**Utp3 – Something about silencing protein 10 in Mus musculus**

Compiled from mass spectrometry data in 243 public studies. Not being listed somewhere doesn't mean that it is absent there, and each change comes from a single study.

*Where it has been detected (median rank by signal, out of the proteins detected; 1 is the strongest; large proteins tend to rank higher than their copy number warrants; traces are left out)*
• BMA3.1A7 cells — #1100 of 5500 (1 study)
• J774A.1 cells — #1200 of 5900 (1 study)
• C2C12 cells — #1500 of 7200 (1 study)
• pancreatic cancer organoids — #1300 of 5100 (1 study)
• IMG microglial cells — #1600 of 7700 (2 studies, 1400 to 1900)
• ML-1 cells — #1600 of 7000 (1 study)
• pluripotent stem cells — #1700 of 7000 (1 study)
• Neuro-2a cells — #1700 of 6900 (3 studies, 1300 to 2700)
• B cells — #1700 of 6000 (3 studies, 1600 to 3800)
• Th17 cells — #1500 of 4600 (2 studies)
• lymph node T cells — #1900 of 7000 (1 study)
• spermatogonia — #1700 of 5900 (2 studies, 1600 to 1800)
• blastocyst — #1500 of 4300 (4 studies, 1400 to 1900)
• MH22a cells — #1900 of 6300 (1 study)
• blood progenitor cells — #2200 of 8300 (1 study)
• hepatoma cells — #2200 of 8600 (1 study)
• CD8+ T cells — #2000 of 6500 (14 studies, middle half 1400 to 2300)
• B16-F10 cells — #2100 of 7400 (1 study)
• N9 microglia — #2000 of 6300 (1 study)
• E0771 cells — #1900 of 6000 (1 study)
• naive CD8+ T cells — #1700 of 4700 (2 studies)
• immortalized bone marrow-derived macrophages — #1600 of 4400 (5 studies, 1200 to 2400)
• tenocytes — #2000 of 6200 (1 study)
• LM3 cells — #1900 of 5800 (1 study)
• anterior presomitic mesoderm — #2300 of 7500 (1 study)
• pre-B cells — #1500 of 3100 (1 study)
• preCFU-E bone marrow progenitors — #1800 of 4400 (1 study)
• primary neurons — #2500 of 9200 (1 study)
• BV-2 cells — #2100 of 6200 (3 studies, 1200 to 2500)
• embryonic stem cells — #1900 of 4900 (24 studies, middle half 1400 to 2200)
• RAW264.7 cells (Mus musculus with Streptococcus suis) — #1400 of 2800 (1 study)
• induced regulatory T cells — #1700 of 3800 (1 study)
• intestinal crypts — #1700 of 4100 (1 study)
• posterior presomitic mesoderm — #2400 of 7400 (1 study)
• NSC-34 cells — #2200 of 6300 (1 study)
• spermatocytes — #2300 of 7000 (1 study)
• activated CD4+ T cells — #1900 of 4600 (2 studies, 1600 to 2100)
• neural stem cells — #2200 of 6000 (2 studies, 2000 to 2300)
• somites — #2400 of 7500 (1 study)
• kidney medullary cells — #1900 of 4200 (1 study)
• Hoxb8 progenitor cells — #2000 of 4800 (1 study)
• Pfa1 embryonic fibroblasts — #1500 of 2800 (1 study)
• 3T3-L1 adipocytes — #1600 of 3000 (1 study)
• CD4+ T cells — #2500 of 7100 (7 studies, 2300 to 3100)
• MEF cells — #2100 of 5100 (1 study)
• T-cell blasts — #1900 of 4100 (1 study)
• activated B cells — #2600 of 7800 (2 studies, 1400 to 3900)
• embryonic fibroblasts — #2400 of 6400 (17 studies, middle half 2200 to 3000)
• muscle stem cells — #2300 of 5800 (2 studies, 2100 to 2600)
• embryo head — #2600 of 7400 (1 study)
• Pfa1 cells — #2000 of 4100 (1 study)
• CT26 cells — #1400 of 2100 (1 study)
• mIMCD-3 cells — #2200 of 5100 (2 studies, 1600 to 2800)
• naive CD4+ T cells — #2000 of 4200 (2 studies, 1900 to 2100)
• NIH-3T3 cells — #2300 of 5300 (6 studies, 1800 to 2500)
• colon epithelial cells — #2600 of 6800 (3 studies, 1800 to 4100)
• gastruloids — #2200 of 5000 (1 study)
• B16 cells — #2400 of 5600 (1 study)
• muscle satellite cells — #1700 of 2700 (1 study)
• Hepa 1-6 cells — #2500 of 6100 (2 studies, 2400 to 2600)
• MutuDC cells — #2600 of 6400 (1 study)
• CGR8 cells — #2600 of 6000 (1 study)
• embryo — #2500 of 5700 (1 study)
• iKras PDAC cells — #2400 of 5100 (1 study)
• T cells — #2800 of 6800 (2 studies, 2100 to 3400)
• cytotoxic T cells — #2700 of 6600 (5 studies, 1700 to 2800)
• preMegE bone marrow progenitors — #2200 of 4200 (1 study)
• small cell lung cancer cells — #2600 of 5700 (1 study)
• spinal cord macrophages — #3100 of 8400 (1 study)
• spinal cord stem cell cultures — #2400 of 4900 (1 study)
• spleen B cells — #2600 of 5900 (2 studies, 2500 to 2800)
• Ba/F3 cells — #2400 of 4900 (3 studies, 1800 to 2700)
• primary myoblasts — #2500 of 5000 (2 studies, 1500 to 3500)
• immortalized macrophages — #2500 of 4900 (1 study)
• mammary tumor cells — #1900 of 2700 (1 study)
• testis — #3400 of 8900 (2 studies, 2300 to 4500)
• LLC cells — #2700 of 5500 (1 study)
• hematopoietic progenitor cells — #3000 of 6600 (1 study)
• RAW264.7 cells — #2600 of 5300 (3 studies, 1500 to 2700)
• gastric epithelial cells — #2500 of 4400 (1 study)
• pancreatic epithelial cells — #2800 of 5400 (1 study)
• pancreatic cancer cells — #3200 of 7100 (1 study)
• intestinal organoids — #2800 of 5300 (2 studies)
• Y1 cells — #2200 of 3400 (1 study)
• fibroblasts — #3100 of 6400 (2 studies, 2200 to 4000)
• microglia — #3300 of 7000 (5 studies, 1100 to 6400)
• spleen — #3600 of 8100 (3 studies, 3200 to 4500)
• marginal zone B cells — #2800 of 4900 (1 study)
• splenic marginal zone B cells — #2800 of 4900 (1 study)
• osteoclasts — #2400 of 3400 (1 study)
• retinal progenitor cells — #2800 of 4700 (1 study)
• colon — #3900 of 8800 (3 studies, 1800 to 4800)
• natural killer cells — #2800 of 4600 (2 studies, 2500 to 3000)
• head — #3100 of 5800 (1 study)
• thymus — #3800 of 7900 (2 studies, 2600 to 4900)
• bone marrow pro/pre-B cells — #2800 of 4200 (1 study)
• lineage-negative bone marrow cells — #2800 of 4000 (1 study)
• bEnd.3 cells — #3300 of 5600 (1 study)
• CLU177 cells — #2800 of 4100 (1 study)
• kidney — #3900 of 7500 (2 studies, 2200 to 5600)
• round spermatids — #3800 of 7000 (1 study)
• hepatocytes — #3900 of 7100 (2 studies, 3400 to 4300)
• ovary — #4100 of 7900 (1 study)
• bone marrow-derived macrophages — #4100 of 7800 (3 studies, 2600 to 4600)
• activated splenocytes — #3300 of 5000 (1 study)
• colon epithelium (Mus musculus with Citrobacter rodentium) — #3800 of 6300 (1 study)
• Th2 cells — #4100 of 7200 (2 studies, 3700 to 4600)
• skin fibroblasts — #3600 of 5400 (1 study)
• liver — #4000 of 6400 (9 studies, middle half 3000 to 5800)
• spinal cord neural stem cells — #3700 of 5400 (1 study)
• bone marrow inflammatory monocytes — #4200 of 6700 (1 study)
• intestine — #4800 of 8000 (1 study)
• cardiac outflow tract — #4300 of 6200 (1 study)
• pancreas — #4700 of 7400 (2 studies, 4400 to 4900)
• hippocampal neurons — #4800 of 8000 (1 study)
• lung fibroblasts — #4600 of 7100 (1 study)
• cortical astrocytes — #4500 of 6500 (1 study)
• brown adipose tissue — #5100 of 7900 (1 study)
• podocytes — #5000 of 7400 (1 study)
• visceral adipose tissue — #5500 of 8700 (1 study)
• lung — #6200 of 9700 (1 study)
• subcutaneous adipose tissue — #6000 of 8700 (1 study)

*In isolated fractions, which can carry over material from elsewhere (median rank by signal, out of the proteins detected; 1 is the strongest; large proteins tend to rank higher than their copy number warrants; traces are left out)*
• C2C12 cells, nucleus — #140 of 5800 (1 study)
• embryonic stem cells, nucleus — #200 of 4900 (2 studies, 170 to 240)
• pluripotent stem cells, chromatin — #280 of 5600 (1 study)
• embryonic stem cells, mitotic chromosomes — #290 of 3100 (1 study)
• embryonic stem cells, chromatin — #480 of 3400 (6 studies, 150 to 800)
• early differentiated embryonic stem cells, chromatin — #1200 of 4200 (1 study)
• mesothelial cells, membranes — #1700 of 6000 (1 study)

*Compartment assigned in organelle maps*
• nucleus — RAW264.7 cells
• nucleus, non-chromatin — E14TG2a cells

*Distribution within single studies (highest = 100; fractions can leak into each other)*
• blastocyst 100, morula 67, 8-cell embryo 52, 4-cell embryo 36, down to late 2-cell embryo 36
• BV-2 cells 100, microglia 50, cultured microglia 4
• fractions of neural stem cells: nucleus 100, whole 26, cytosol 19

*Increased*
• LPS + IL-4 stimulation vs naive, in primary B cells from mouse lymph nodes, activated in culture: 4.6x (n=3)
• activated vs naive, in primary B cells from mouse lymph nodes: 3.3x (n=3)
• LPS and IL-4 (24 h) vs naive, in CD19+ B cells sorted from lymph nodes of adult C57BL/6 mice: 2.1x (n=3)
• TLR9 ligand added vs none, in wild-type B cells stimulated with anti-IgM and anti-CD40, in splenic CD23+ B cells from mice, purified and stimulated in vitro: 1.3x (n=4)
• anti-CD40 + IL-4 (40 h) vs naive, in B cells purified from lymph nodes of adult C57BL/6 mice: 3.6x (n=3)
• anti-IgM (40 h) vs naive, in B cells purified from lymph nodes of adult C57BL/6 mice: 2.3x (n=3)
• anti-IgM + anti-CD40 (40 h) vs naive, in B cells purified from lymph nodes of adult C57BL/6 mice: 4.3x (n=3)
• anti-IgM + anti-CD40 + IL-4 (40 h) vs naive, in B cells purified from lymph nodes of adult C57BL/6 mice: 3.8x (n=3)
• anti-IgM + IL-4 (40 h) vs naive, in B cells purified from lymph nodes of adult C57BL/6 mice: 3.4x (n=3)
• blastocyst vs full-grown oocyte, in blastocysts from C57BL/6J female x PWK/PhJ male mice, cultured in vitro from 8-cell embryos vs full-grown oocytes of C57BL/6J female mice: quantified only in Blastocyst (n=2)
• leukemia with heterozygous mutant IL7R vs control pro/pre-B cells, in sorted CD45-intermediate B220-intermediate IgM-negative pro- and pre-B cell precursors from bone marrow of mice: 1.7x (n=3)
• leukemia with homozygous mutant IL7R vs control pro/pre-B cells, in sorted CD45-intermediate B220-intermediate IgM-negative pro- and pre-B cell precursors from bone marrow of mice: 1.7x (n=3)
• wild-type C. rodentium-attached cells (6 dpi) vs uninfected, in EpCAM+ colonic epithelial cells sorted from distal colon of C57BL/6 mice: 1.8x (n=3)
• CRM12 C. rodentium-attached cells (6 dpi) vs uninfected, in EpCAM+ colonic epithelial cells sorted from distal colon of C57BL/6 mice: 2x (n=3)
• wild-type Citrobacter rodentium infection vs uninfected, in intestinal epithelial cells isolated from the colon of mice: 1.9x (n=2)
• late 2-cell embryo vs late 1-cell embryo, in mouse oocytes and preimplantation embryos: quantified only in late 2-cell (n=3)
• liver-specific Lonp1 knockout vs wild type, in liver of mice: 2.2x (n=3)
• low arginine vs normal arginine medium, both with DMSO, in mouse MBEC4 brain microvascular endothelial cells: 1.6x (n=3)
• low arginine vs normal arginine medium, both with GCN2iB, in mouse MBEC4 brain microvascular endothelial cells: 1.7x (n=3)
• osmotic stress (sucrose 450 mosm/L, 24 h) vs control medium, both mock transfected, in mouse embryonic fibroblast (MEF) cells: 1.8x (n=5)
• 24 h activation with anti-CD3/CD28 vs resting, young mice, in naive CD4+ T cells purified from spleens of mice: 5.9x (n=3)
• siRNA knockdown vs negative control siRNA, in cultured NG2-positive pericytes from mouse skin: 1.7x (n=3)
• treated vs untreated, in proximal colon of mice: 2.1x (n=8)
• activated (CD11a-positive) vs control (CD11a-negative) CD4+ T cells, in P2rx7 knockout mice, in flow-sorted splenic CD4+ T cells from Plasmodium chabaudi-infected mice at day 6 of infection: 1.7x (n=3)

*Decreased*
• quizartinib (24 h) vs untreated, in mouse Ba/F3 cells expressing FLT3-ITD with the insertion in the juxtamembrane domain: 1.5x (n=4)
• Compound 27 Elovl1 inhibitor (5 days) vs vehicle, in cytoplasmic fraction of bone marrow cells from INR leukemic mice co-cultured with bone marrow endothelial cells: 1.6x (n=3)
• Compound 27 Elovl1 inhibitor (7 days) vs vehicle, in membrane fraction of bone marrow cells from INR leukemic mice co-cultured with bone marrow endothelial cells: 4x (n=3)
• C. rodentium-attached vs non-attached cells, wild-type infection at 6 dpi, in EpCAM+ colonic epithelial cells sorted from distal colon of C57BL/6 mice: 1.9x (n=3)
• C. rodentium-attached vs non-attached cells, CRM12 infection at 6 dpi, in EpCAM+ colonic epithelial cells sorted from distal colon of C57BL/6 mice: 1.4x (n=3)
• 2i + LIF medium vs serum + LIF medium, in chromatin purified by SPACE from 46C mouse embryonic stem cells: 1.6x (n=2)
• Ctu1 knockout vs control, both with 50 nM rapamycin, in mouse EPP2 pancreatic cancer cells with doxycycline-induced Cas9: 1.5x (n=5)
• day 4 neutrophils vs day 0 progenitors, control cells, in neutrophils differentiated from mouse Hoxb8 cells for 4 days vs mouse Hoxb8 cell-derived progenitors, before differentiation: quantified only in d0 control (n=3)
• high-fat diet-induced obesity vs chow-fed control, in inguinal white adipose tissue of adult male C57BL/6J mice: 4.1x (n=5)
• differentiated enterocyte-like state (Wnt inhibition with IWP-2) vs crypt-like state (Wnt stimulation with CHIR99021), in mini-gut organoids grown from mouse Lgr5+ intestinal stem cells in Matrigel: 6.2x (n=3)
• differentiated (Wnt inhibition, IWP-2) vs crypt-like (Wnt stimulation, CHIR99021), in mini-gut organoids grown in Matrigel from mouse Lgr5+ intestinal stem cells: 6.5x (n=3)
• 4-OHT-induced Cdk8 deletion (Cdk8/19 knockout) vs ethanol vehicle, in small intestinal organoids from VillinCreER T2 Cdk8 flox/flox Cdk19 knockout mice: 1.6x (n=3)
• Foxn1 overexpression vs GFP control, both in hypoxia, in cultured mouse keratinocytes co-cultured with dermal fibroblasts: 1.9x
• postnatal day 1 vs embryonic day 15.5, wild type, in whole lenses of postnatal day 1 C57BL/6J mice vs whole lenses of embryonic day 15.5 C57BL/6J mice: 1.5x (n=3)
• Apc/Smad4 intestinal cancer cachexia vs wild-type littermates, females, in liver of C57BL/6N-background mice: 1.5x (n=2)
• Neisseria OMVs (50 µg/mL, 24 h) vs PBS, in mouse macrophages in culture: 1.6x (n=3)
• LPS (100 ng/ml, 24 h) vs untrained, in macrophages differentiated in culture from mouse Hoxb8 progenitors with M-CSF: 1.5x (n=4)
• poly(I:C) (10 µg/ml, 24 h) vs untrained, in macrophages differentiated in culture from mouse Hoxb8 progenitors with M-CSF: 2.1x (n=4)
• IgE and IL-4 vs untreated, in cultured primary mouse mast cells: 2x (n=4)
• IgE and IL-33 vs untreated, in cultured primary mouse mast cells: 2.7x (n=4)
• IL-4 and IL-33 vs untreated, in cultured primary mouse mast cells: 2.6x (n=4)
• IgE, IL-4 and IL-33 vs untreated, in cultured primary mouse mast cells: 3.1x (n=4)
• postnatal day 5 vs day 2, in oocytes isolated from mouse ovaries: 2.5x (n=6)
• beta-cell Vps41 knockout vs floxed control, in pancreatic islets of female mice: 1.6x (n=3)
• ERK inhibitor (24 h) vs DMSO, in primary myoblasts isolated from mouse gastrocnemius muscle and expanded in culture: 1.8x (n=3)

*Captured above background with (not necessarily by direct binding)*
• flow-sorted mitotic chromosomes vs mitotic lysate pellet, in mitotic lysate pellet of metaphase-arrested mouse E14Tg2a embryonic stem cells: 5x (n=3)
• POLE3-TurboID pull-down vs control, in streptavidin pull-downs of biotinylated proteins from S-phase synchronized mouse NIH3T3 cells: quantified only in POLE3 (n=2)
• Biotin-pd7SK pull-down vs scrambled Biotin-scr control, in streptavidin pull-downs with biotinylated RNA oligonucleotides from lysate of mouse NSC-34 cells: 3.9x (n=3)
• FLAG-Trnp1 pull-down vs untagged Trnp1 control, in anti-FLAG pull-downs from nuclear extracts of mouse P19 cells expressing Trnp1: 3.4x (n=3)
• EED pull-down from wild-type vs Eed knockout cells, in anti-EED pull-downs from mouse trophoblast stem cells: quantified only in wild type (n=3)

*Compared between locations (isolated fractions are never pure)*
• nucleus vs whole cell input, in mouse neural stem cells: 3.9x higher (n=4)
• nucleus vs cytosol, in mouse neural stem cells: 5.2x higher (n=4)
• TIS vs parental cell lysate, in Mus musculus T-cell blasts: quantified only in CD4 T cells (n=3)
• TIS vs parental cell lysate, in Mus musculus T-cell blasts: quantified only in CD8 T cells (n=3)
• exosomes vs parental cell lysate, in Mus musculus T-cell blasts: 5.7x lower (n=3)